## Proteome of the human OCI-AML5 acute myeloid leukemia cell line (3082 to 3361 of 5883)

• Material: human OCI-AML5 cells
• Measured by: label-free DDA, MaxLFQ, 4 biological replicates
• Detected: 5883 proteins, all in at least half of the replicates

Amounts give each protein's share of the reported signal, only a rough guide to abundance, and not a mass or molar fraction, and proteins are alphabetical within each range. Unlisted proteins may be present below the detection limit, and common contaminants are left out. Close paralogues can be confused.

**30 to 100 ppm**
• ALKBH1
• ANAPC7
• CDK2
• HMG20A
• PCCB
• PELO

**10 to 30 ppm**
• ABHD12
• ACOT13
• ACSL5
• ACSS1
• AKAP8L
• ALG1
• ALG5
• ANKRD28
• ARAP3
• ARFGEF2
• ARFIP1
• ARHGAP35
• ARID1B
• ASF1A
• ATP6AP2
• ATP6V1D
• ATRIP
• ATRX
• BABAM2
• BAG1
• BCR
• BLM
• BLTP3B
• BPNT2
• BRD8
• BST2
• CBX4
• CCDC137
• CCDC51
• CCDC9
• CCS
• CD2BP2
• CD47
• CDC42BPA
• CDH13
• CDK5
• CDK9
• CENPC
• CEP131
• CGGBP1
• CHCHD7
• CHLSN
• CHMP5
• CHP1
• CNOT2
• COG5
• COMMD8
• COQ5
• CREBBP
• CRLF3
• CSNK1D
• CUL5
• CXorf38
• CYB5R1
• DCP1A
• DCUN1D5
• DDX3Y
• DDX59
• DENND10/DENND10P1
• DENND1C
• DGKA
• DHCR7
• DNAJB12
• DPYD
• DYNC2H1
• EEF2K
• EHD4
• EHMT1
• EHMT2
• EMC7
• EP400
• ERBIN
• ERGIC3
• ERI1
• EXOC1
• EZH2
• FAHD1
• FASTKD2
• FASTKD5
• FBXO22
• FBXW9
• FCGR2A
• FYB1
• GABARAPL2
• GALK2
• GCFC2
• GDI1
• GFI1
• GHITM
• GK/GK3
• GNL1
• GOLIM4
• GPN1
• GTPBP10
• HAX1
• HCK
• HLTF
• HPF1
• HSF1
• HTRA2
• IMP3
• IMPA2
• INCENP
• INTS6
• INTS7
• IRF3
• IRF5
• IRF8
• ITSN2
• JAK1
• KAT7
• KAT8
• KHDRBS3
• KIAA1143
• KIF14
• KIF21A
• KIN
• KMT2D
• KNOP1
• LANCL2
• LARP4
• LCLAT1
• LMO7
• LSM1
• LSM14B
• LSM2
• LYPLAL1
• LYRM7
• LZTFL1
• MAFG
• MAIP1
• MANBA
• MAP2K4
• MAP2K7
• MAP3K20
• MARS2
• MATK
• MED12
• MED23
• METTL1
• MFF
• MGMT
• MON2
• MROH1
• MRPL10
• MRPL16
• MRPL2
• MRPL23
• MRPL27
• MRPL30
• MRPL53
• MRPL55
• MRPS15
• MSRA
• MT-CO3
• MT-ND4
• MTCL2
• MTMR6
• MYOF
• NCBP3
• NCOR2
• NCS1
• NDUFA12
• NDUFAF3
• NDUFB3
• NDUFB5
• NGDN
• NLE1
• NSMCE2
• NUDT19
• NUMB
• OGA
• OSTC
• OTUD4
• OTULIN
• PAAF1
• PCNT
• PDLIM2
• PGGT1B
• PGM3
• PHAX
• PIGT
• PINX1
• PIR
• PITHD1
• PJA2
• PLCG1
• PLEKHA2
• PNKP
• POLE
• POLE4
• POLR2D
• POLR2G
• POLR2I
• PPME1
• PPP1R18
• PPP3CB
• PPP4R1
• PPP6R2
• PRKCA
• PSMF1
• PTER
• PTPN2
• PTPRE
• PURA
• QNG1
• QTRT1
• RAB11B
• RABEP2
• RACGAP1
• RAP2B
• RBM33
• RBM5
• RBPJ
• RBX1
• RCC1L
• RCL1
• REEP4
• RETSAT
• RIOK1
• RIOX2
• RNF113A
• RP2
• RPAP1
• RPL37
• S100A10
• SAP30BP
• SCARB1
• SCLY
• SCML2
• SCYL2
• SLFN11
• SLX9
• SNX17
• SOAT1
• SPC25
• SPCS1
• SRA1
• SREK1
• SRP19
• STK11IP
• STX4
• STX8
• SYPL1
• TACO1
• TAP1
• TBK1
• TCF4
• TDP1
• TEX264
• TIMM8A
• TK1
• TLE3
• TMED7/TICAM2
• TMEM165
• TOR3A
• TOR4A
• TRABD
• TRAF2
• TRAPPC5
• TRIM24
• TRMT5
• UBQLN2
• URI1
• UTP23
• VAMP7
• VPS35L
• VPS51
• WDR91
• ZBTB7A
• ZFP36L2
• ZGPAT
• ZMAT2
• ZNF22